Title: Danio rerio map4k4 (Mitogen-activated protein kinase kinase kinase kinase 4)

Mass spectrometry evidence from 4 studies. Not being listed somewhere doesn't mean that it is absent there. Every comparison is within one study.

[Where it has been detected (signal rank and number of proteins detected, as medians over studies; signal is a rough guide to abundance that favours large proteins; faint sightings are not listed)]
• telencephalon  no. 310 of 700 (1 study)
• larval trunk  no. 1200 of 5700 (1 study)
• larva  no. 1300 of 6000 (1 study)
• embryo  no. 1600 of 7700 (1 study)